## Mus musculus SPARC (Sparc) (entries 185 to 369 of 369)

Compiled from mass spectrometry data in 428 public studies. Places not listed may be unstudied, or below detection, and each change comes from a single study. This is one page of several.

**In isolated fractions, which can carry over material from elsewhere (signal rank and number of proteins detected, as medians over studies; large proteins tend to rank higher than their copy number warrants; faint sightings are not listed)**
* cancer-associated fibroblasts, culture medium; #25 of 3400 (1 study)
* embryonic fibroblasts, culture medium; #22 of 2300 (2 studies, 4 to 39)
* Engelbreth-Holm-Swarm sarcoma, extracellular matrix; #19 of 1600 (1 study)
* Matrigel, extracellular matrix; #11 of 460 (1 study)
* reprogrammed hepatocytes, culture medium; #25 of 1700 (1 study)
* cortical cultures, culture medium; #34 of 2500 (1 study)
* 3T3-J2 fibroblasts, culture medium; #23 of 1100 (1 study)
* gonadal white adipocytes, culture medium; #190 of 6900 (1 study)
* Renca cells, extracellular vesicles; #69 of 840 (1 study)
* small intestinal epithelial cells, membranes; #200 of 6400 (1 study)
* keratinocytes, culture medium; #56 of 330 (1 study)
* primary neurons, culture medium; #70 of 470 (1 study)
* SCLC cells, extracellular vesicles; #160 of 2300 (1 study)
* tail tendon, soluble fraction; #190 of 2600 (1 study)
* 8661 pancreatic cancer cells, culture medium; #210 of 2600 (1 study)
* cortical cultures, culture medium (Mus musculus with Human alphaherpesvirus 1); #210 of 2600 (1 study)
* primary myoblasts, cytoplasm; #280 of 3800 (1 study)
* C2C12 cells, cytoplasm; #390 of 6900 (1 study)
* hepatic stellate cells, cytosol; #300 of 3100 (1 study)
* lung, extracellular vesicles; #270 of 2600 (1 study)
* mouse embryonic fibroblasts, extracellular vesicles; #110 of 380 (1 study)
* lung, nuclear extract; #500 of 7400 (1 study)
* bone marrow neutrophils, neutrophil extracellular traps (Mus musculus with SFTS virus); #380 of 4200 (1 study)
* MC38 cells, culture medium; #260 of 1800 (1 study)
* tail tendon, high salt/SDS extract; #230 of 1100 (1 study)
* embryonic fibroblasts, membranes; #430 of 3700 (1 study)
* adipocytes, extracellular vesicles; #300 of 1800 (1 study)
* small intestinal epithelial cells, cytosol; #580 of 4900 (1 study)
* hepatocytes, culture medium; #330 of 1200 (1 study)
* hepatic stellate cells, membranes; #610 of 3900 (1 study)
* brain endothelial cells, extracellular vesicles; #700 of 4900 (1 study)
* placenta, extracellular vesicles; #360 of 1200 (1 study)
* brown adipocytes, mitochondria; #670 of 3200 (1 study)
* cortical neuron neurites, neurites; #810 of 4500 (1 study)
* E0771 LM2 cells, plasma membrane; #770 of 3300 (1 study)
* inferior colliculus, synaptosome-enriched P2 fraction; #990 of 4700 (1 study)
* brain microvessels, microvascular fragments; #1400 of 9100 (1 study)
* dermal microvascular endothelial cells, extracellular vesicles; #900 of 3300 (1 study)
* bone marrow, membranes; #1600 of 8500 (1 study)
* C2C12 cells, nucleus; #1700 of 5800 (1 study)
* liver, cytoplasm; #1900 of 6600 (1 study)

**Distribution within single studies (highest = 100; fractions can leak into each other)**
* podocytes 100, glomerular endothelial cells 32, mesangial cells 27
* lung 100
* microglia 100, cultured microglia 19
* cerebellum 100, hippocampus 29, cerebral cortex 23
* subcutaneous white adipose tissue 100, gonadal adipose tissue 79, lung 71, skeletal muscle 38, down to bone marrow 17
* sciatic nerve 100, dorsal root ganglion 31, paw skin 29, dorsal spinal cord 19
* fractions of neural stem cells: nucleus 100, whole 43, cytosol 32
* cerebellum 100, tectum 78, striatum 52, septum 29, down to frontal cortex 16
* fractions of 4T1 cells: motile vesicles 100, 2800 g pellet 29, blebbisomes 25, large extracellular vesicles 20, down to small extracellular vesicles 11

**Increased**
* low-quality vs standard-quality feeder layer, medium at 6 h [conditioned medium of lethally irradiated mouse 3T3-J2 fibroblast feeder cells]: 4.4× (n=3)
* low-quality vs standard-quality feeder layer, medium at 16 h [conditioned medium of lethally irradiated mouse 3T3-J2 fibroblast feeder cells]: 5.9× (n=3)
* obese vs lean mice, ultracentrifugation-isolated AdEVs [adipocyte-derived extracellular vesicles from epididymal white adipose tissue of male C57BL/6J mice, isolated by ultracentrifugation]: 4× (n=4)
* obese vs lean mice, SEC-isolated AdEVs [adipocyte-derived extracellular vesicles from epididymal white adipose tissue of male C57BL/6J mice, isolated by size-exclusion chromatography]: 3.4× (n=4)
* day 15 vs day 13 [amniotic fluid of mouse fetuses]: 1.8× (n=3)
* day 17 vs day 11 [amniotic fluid of mouse fetuses]: 2.5× (n=3)
* angiotensin II infusion vs saline [aorta segments of adult male Apoe-/- mice]: 1.9× (n=48)
* angiotensin II infusion vs saline [aorta segments of adult male Ldlr-/- mice]: 1.8× (n=48)
* high-fat diet vs regular chow diet, 6 months [aorta of Ldlr-deficient mice]: 2.5× (n=4)
* angiotensin II infusion vs no angiotensin II, in control mice [whole aorta of Srf-floxed mice treated with tamoxifen]: 2× (n=6)
* blastocyst vs full-grown oocyte [blastocysts from C57BL/6J female x PWK/PhJ male mice, cultured in vitro from 8-cell embryos vs full-grown oocytes of C57BL/6J female mice]: quantified only in Blastocyst (n=2)
* H. pylori gavage (4 weeks) vs water gavage [serum of mice]: 4.9× (n=6)
* Compound 27 Elovl1 inhibitor (5 days) vs vehicle [cytoplasmic fraction of bone marrow cells from INR leukemic mice co-cultured with bone marrow endothelial cells]: 2.2× (n=3)
* high-fat diet vs normal chow diet [interscapular brown adipose tissue of mice]: 1.7× (n=4)
* diet-induced obesity (high-fat diet) vs normal chow control [brown adipose tissue of adult male C57BL/6J mice]: 1.6× (n=6)
* insulin (10 nM, 6 h) vs untreated [conditioned serum-free medium of differentiated C2C12 myotubes]: 2.1× (n=5)
* sorafenib vs DMSO [C2C12 mouse myotubes]: 2.2× (n=3)
* Acly shRNA knockdown vs control [mouse C3H10T1/2 cells]: 2.7× (n=3)
* neonatal vs normal-hearing adult [cochleae of male BALB/c mice vs cochleae of adult male BALB/c mice]: 2× (n=3)
* DSS colitis day 10 vs healthy [decellularized extracellular matrix of colon from mice]: 2.1× (n=5)
* ZNG1 mutant vs wild type, both with Beng50 [cultured mouse cells with mutant ZNG1 vs cultured mouse cells with wild-type ZNG1]: 2.4× (n=4)
* treated vs untreated [distal colon of mice]: 1.7× (n=8)
* Hpb infection (day 14) vs naive, in mast cell ST2 cKO mice [duodenum of adult MCPT5Cre x ST2f/f mast cell ST2 conditional knockout mice]: 3× (n=4)
* CYLD-deficient vs wild-type, day 3 of reprogramming [mouse embryonic fibroblasts and early iPSC colonies during reprogramming with Yamanaka factors]: 1.9× (n=3)
* serum/LIF steady state vs 2iL ground state [mouse E14Tg2a embryonic stem cells]: 3.5× (n=3)
* 2iL to serum/LIF for 1 day vs 2iL [mouse E14Tg2a embryonic stem cells]: 5.1× (n=3)
* 2iL to serum/LIF for 3 days vs 2iL [mouse E14Tg2a embryonic stem cells]: 2.5× (n=3)
* 2iL to serum/LIF for 7 days vs 2iL [mouse E14Tg2a embryonic stem cells]: 6.3× (n=3)
* Ctu1 knockout vs control, both DMSO [mouse EPP2 pancreatic cancer cells with doxycycline-induced Cas9]: 1.5× (n=5)
* 50 nM rapamycin (40 h) vs DMSO in control cells [mouse EPP2 pancreatic cancer cells with doxycycline-induced Cas9]: 1.7× (n=5)
* Bud23 knockout (Mck-Cre) vs Cre-negative littermate control [hearts of 26-day-old Bud23 fl/fl mice]: 2.2× (n=3)
* heterozygous Chchd10 mutant knock-in vs wild type [heart tissue of mice]: 1.6× (n=4)
* AAV wild-type Rbm20 vs PBS, in wild-type mice [hearts of mice]: 1.4× (n=4)
* Rbm20-R636Q homozygous (DCM) vs wild type, both given PBS [hearts of mice]: 1.3× (n=4)
* TGFB1 vs untreated, in wild-type hepatocytes [conditioned medium (secretome) of cultured wild-type mouse hepatocytes]: 2.6× (n=4)
* high-fat diet-induced obesity vs chow-fed control [inguinal white adipose tissue of adult male C57BL/6J mice]: 4.3× (n=5)
* unilateral ureteral obstruction vs sham operation [kidney of adult mice]: quantified only in UUO (n=5)
* sepsis-associated acute kidney injury vs sepsis without kidney injury, both 24 h after LPS [kidney of adult male C57BL/6 mice]: 2.4× (n=6)
* ischemia-reperfusion injury vs sham, both on control diet [kidney of male mice]: 2.1× (n=3)
* ischemia-reperfusion injury vs sham, both on methionine-deprived diet [kidney of male mice]: 2.5× (n=3)
* Pkd1nl/nl vs wild type [extracted fraction of kidneys from mice]: 4.8× (n=4)
* liver-specific Uox knockout vs control [kidney of mice with hepatocyte-specific Uox deletion and control mice]: 2.5× (n=6)
* anti-THSD7A IgG vs control IgG, in wild-type mice [isolated glomeruli of mice]: 1.8× (n=7)
* Slc33a1 knockout with empty vector vs Slc33a1 cDNA add-back [Slc33a1 knockout KPK mouse lung cancer cells]: 2.1× (n=3)
* high-fat diet, L-NAME and chronic hypoxia vs standard chow diet [left ventricle of adult mice]: 1.9× (n=5)
* DEN-induced tumor vs saline-treated liver [mitochondria isolated from liver of adult C3H/HeJ mice]: 7.4× (n=8)
* DEN-induced tumor vs nontumor tissue of DEN-treated mice [mitochondria isolated from liver of adult C3H/HeJ mice]: 9.7× (n=9)
* CDAHFD vs regular chow [liver of mice]: 1.6× (n=6)
* MC38 liver metastases vs intact liver [decellularized and ECM-enriched liver of C57BL/6 mice]: 15× (n=4)
* CCl4 vs olive oil control [liver of male C57BL/6 mice]: 1.9× (n=3)
* hepatocyte Tsc1 knockout with RagA GTP vs wild type [livers of adult female mice after 24 h fasting]: 1.6× (n=4)
* C26 tumour-bearing cachexia vs PBS control, both vehicle-treated [liver of adult male CD2F1 mice]: quantified only in cachexia vehicle (n=4)
* fast food-mimicking diet vs low-fat diet, both housed at 22 °C for 24 weeks [liver of adult female mice]: 2.5× (n=6)
* bleomycin vs saline, in Vcan heterozygous mice [lung tissue of mice]: 1.9× (n=3)
* tirapazamine-resistant subline (kept in 5 µM tirapazamine) vs parental line [mouse MH22a hepatoma cells]: 1.4× (n=3)
* cerulein-induced acute pancreatitis vs sham [pancreas of mice]: 2.1× (n=6)
* ERK inhibitor (24 h) vs DMSO [primary myoblasts isolated from mouse gastrocnemius muscle and expanded in culture]: 2.4× (n=3)
* treated vs untreated [proximal colon of mice]: 2.3× (n=8)
* homozygous Gpatch11 exon 4 deletion mutant vs wild type [retina of Gpatch11 wild-type and mutant mice, total lysate (input)]: 2.7× (n=4)
* Pkp2 conditional knockout vs control [right ventricle of mice]: 1.6× (n=5)
* high-fat diet, L-NAME and chronic hypoxia vs standard chow diet [right ventricle of adult mice]: 2.9× (n=4)
* chronic hypoxia vs standard chow diet (normoxia) [right ventricle of adult mice]: 2.4× (n=4)
* chronic hypoxia added to high-fat diet and L-NAME vs high-fat diet and L-NAME alone [right ventricle of adult mice]: 2.7× (n=5)
* smooth muscle-specific LRP1 knockout vs wild type [superior mesenteric artery of 14-week-old mice]: 3.6× (n=4)
* proximal tubule megalin deletion vs Cre-negative control, before cardiac arrest and CPR [24 h urine collections from adult LRP2(fl/fl);apoE-Cre mice]: 18× (n=2)
* high-fat diet in low responders vs control diet [visceral white adipose tissue of adult male C57BL/6 mice]: 1.6× (n=6)

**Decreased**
* Lactobacillus reuteri lysate vs untreated, day 2 of differentiation [3T3-L1 adipocytes differentiated in culture]: 1.6× (n=4)
* 50 uM H2O2 for 6 h vs untreated [mouse 661W photoreceptor-derived cells]: 1.6× (n=3)
* 50 uM H2O2 for 12 h vs untreated [mouse 661W photoreceptor-derived cells]: 2.2× (n=3)
* trametinib plus nintedanib (3 days) vs untreated [secreted proteins in concentrated culture supernatant of mouse 9091 pancreatic cancer cells]: 3.4× (n=3)
* trametinib plus nintedanib (7 days) vs untreated [secreted proteins in concentrated culture supernatant of mouse 9091 pancreatic cancer cells]: 3.2× (n=3)
* LPS (48 h) vs unchallenged, wild type mice [bronchoalveolar lavage fluid of mice]: 1.9×
* LPS (48 h) vs unchallenged, mannose receptor knockout mice [bronchoalveolar lavage fluid of mice]: 1.8×
* oxaliplatin (50 uM, 48 h) vs vehicle [cultured dorsal root ganglion explants of adult wild-type mice]: 1.9× (n=4)
* oxaliplatin (25 uM, 48 h) vs vehicle [cultured dorsal root ganglion explants of adult wild-type mice]: 1.9× (n=4)
* day 3 vs day 0 of reprogramming, wild-type [mouse embryonic fibroblasts and early iPSC colonies during reprogramming with Yamanaka factors]: 3.1× (n=3)
* day 3 vs day 0 of reprogramming, CYLD-deficient [mouse embryonic fibroblasts and early iPSC colonies during reprogramming with Yamanaka factors]: 2× (n=3)
* 200 nM halofuginone (5 h) vs untreated, in eIF2α S/S cells [mouse embryonic fibroblasts with wild-type eIF2α (S/S)]: 3.5× (n=2)
* 200 nM halofuginone (5 h) vs untreated, in eIF2α A/A cells [mouse embryonic fibroblasts with non-phosphorylatable eIF2α (S51A, A/A)]: 2.7× (n=2)
* Lonp1 siRNA knockdown (48 h) vs non-targeting siRNA [immortalized mouse embryonic fibroblasts]: 2.3× (n=3)
* Clpp knockout plus Lonp1 knockdown vs control [immortalized mouse embryonic fibroblasts]: 2.3× (n=3)
* Lonp1 siRNA knockdown vs non-targeting siRNA, both in Clpp knockout cells [immortalized mouse embryonic fibroblasts]: 2× (n=3)
* Wdr7 knockout vs control sgRNA [post-nuclear supernatant of doxycycline-induced Cas9 mouse embryonic fibroblasts]: 1.6× (n=4)
* 1.5 mM IMT (48 h) vs untreated control [mouse embryonic fibroblasts]: 1.7× (n=4)
* CHIR99021 only (PD0325901 withdrawn) for 3 days vs 2iL [mouse E14Tg2a embryonic stem cells]: quantified only in 2iL control (n=3)
* XO vs XX wild type [female 1.8 XX mouse embryonic stem cells]: 2.3× (n=6)
* Klhl13 and Dusp9 heterozygous deletion vs XX wild type [female 1.8 XX mouse embryonic stem cells]: 1.5× (n=6)
* 72 h vs 0 h [mouse embryonic stem cell-derived gastruloids]: 4.6× (n=3)
* 96 h vs 0 h [mouse embryonic stem cell-derived gastruloids]: 4.3× (n=3)
* 120 h vs 0 h [mouse embryonic stem cell-derived gastruloids]: 3.2× (n=3)
* 48 h vs 0 h [mouse embryonic stem cell-derived gastruloids]: 1.8× (n=3)
* medium from Atg7 knockout adipocytes vs medium from wild type adipocytes, both on high-fat diet [medium conditioned for 24 h by gonadal white adipose tissue adipocytes from high-fat-diet-fed mice]: 6× (n=4)
* differentiated enterocyte-like state (Wnt inhibition with IWP-2) vs crypt-like state (Wnt stimulation with CHIR99021) [culture medium of mini-gut organoids grown from mouse Lgr5+ intestinal stem cells]: 2.1× (n=2)
* 4 weeks vs 1 week of age [kidney of C57BL/6J mice]: 2.2× (n=10)
* NPLC0393 vs no NPLC0393, both with CCl4 [liver of male C57BL/6 mice]: 1.4× (n=3)
* 4 weeks vs 1 week of age [liver of C57BL/6J mice]: 1.9× (n=10)
* liver-specific Lonp1 knockout vs wild type [liver of mice]: 1.7× (n=3)
* 450 mOsm/l medium vs 350 mOsm/l control, both at 37 °C [quiescent primary lung fibroblasts from mice, grown to confluence in culture]: 3.2× (n=2)
* low arginine vs normal arginine medium, both with GCN2iB [mouse MBEC4 brain microvascular endothelial cells]: 1.6× (n=3)
* Ndufs4 knockout vs non-targeting control [allograft tumors of mouse melanoma cells grown in C57BL/6 mice]: 1.8× (n=4)
* APP NL-G-F knock-in vs wild type, 12 months old [CD11b-positive microglia isolated from cerebrum of mice]: 1.7× (n=3)
* E15.5 vs E14 [neocortex lysate of CD-1 mice]: 1.6× (n=3)
* valinomycin vs vehicle [mouse NIH-3T3 fibroblasts]: 2.9× (n=3)
* cycloheximide vs control [mouse NIH/3T3 fibroblasts]: 2.4× (n=4)
* Erk1 R84S vs wild-type Erk1, day 3 [NIH3T3 mouse fibroblast stable clones expressing human Erk1]: 1.8× (n=3)
* Erk1 R84H vs wild-type Erk1, day 3 [NIH3T3 mouse fibroblast stable clones expressing human Erk1]: 1.6× (n=3)
* 14-week-old vs 4-week-old females [paw skin (dermis and epidermis) of C57BL/6J mice]: 4.2× (n=4)
* siRNA knockdown vs negative control siRNA [cultured NG2-positive pericytes from mouse skin]: 1.9× (n=3)
* 24 h 2D culture of primary hepatocytes vs whole liver [primary hepatocytes isolated from liver of adult male C57BL/6NTac mice and 2D-cultured vs liver of adult male C57BL/6NTac mice]: quantified only in Liver (n=8)
* 14-week-old vs 4-week-old females [sciatic nerve of C57BL/6J mice]: 1.7× (n=3)
* p300/CBP double knockout (day 5) vs wild type [tibialis anterior skeletal muscle of adult mice]: 1.8× (n=3)
* old vs young [back skin of mice]: 2.3× (n=4)
* imiquimod with vehicle gel vs vehicle gel only [back skin of adult mice]: 1.7× (n=6)
* 8 weeks vs 4 weeks of age [spleen of C57BL/6J mice]: 1.7× (n=10)

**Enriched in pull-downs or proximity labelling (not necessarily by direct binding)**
* HDAC1-FLAG pull-down vs control pull-down [anti-FLAG pull-downs from mouse embryonic fibroblasts]: 3.6× (n=4)
* ATG7(2) pull-down vs empty vector pull-down [anti-FLAG pull-downs from Atg7 knockout mouse embryonic fibroblasts]: 8.3× (n=3)
* LysoTag (L+) lysosome IP vs control (L-) IP [lysosome immunoprecipitates from liver of adult mice]: 53× (n=3)
* B2 SINE 5' fragment RNA pull-down vs biotin-only pull-down [sciatic nerve axoplasm of mice, pulled down with biotinylated RNA]: 2.7× (n=3)
* B2 SINE 3' fragment RNA pull-down vs biotin-only pull-down [sciatic nerve axoplasm of mice, pulled down with biotinylated RNA]: 2.4× (n=3)

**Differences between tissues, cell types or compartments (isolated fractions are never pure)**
* MoVes vs small EVs [extracellular vesicles from mouse 4T1 breast cancer cells]: 9.9× higher (n=3)
* MoVes vs large EVs [extracellular vesicles from mouse 4T1 breast cancer cells]: 4.4× higher (n=3)
* brain capillary fraction vs whole brain lysate [Mus musculus]: 3.8× higher (n=4)
* isolated brain endothelial cells vs full brain tissue [Mus musculus]: 3.1× higher (n=4)
* cerebellum vs frontal cortex [Mus musculus]: 6× higher (n=8)
* GFP-positive interneurons vs GFP-negative cells, both from sham mice [Mus musculus]: quantified only in Sham GFP- (n=6)
* GFP-positive interneurons vs GFP-negative cells, both sham [Mus musculus]: quantified only in GFP- sham (n=6)
* dorsal spinal cord vs dorsal root ganglia [Mus musculus]: 1.6× lower (n=6)
* lung vs kidney [Mus musculus]: quantified only in lung (n=3)
* lung vs liver, ZT7 [Mus musculus nuclear extract]: 17× higher (n=3)
* lung vs liver, ZT10 [Mus musculus nuclear extract]: 15× higher (n=3)
* nucleus vs whole cell input [mouse neural stem cells]: 2.3× higher (n=4)
* nucleus vs cytosol [mouse neural stem cells]: 3.2× higher (n=4)
* podocytes vs endothelial cells [Mus musculus]: 2.9× higher (n=5)
* tendon vs central muscle [soleus muscle of mice, dissected into parts]: quantified only in tendon (n=4)
* tendon vs muscle-tendon junction [soleus muscle of mice, dissected into parts]: quantified only in tendon (n=4)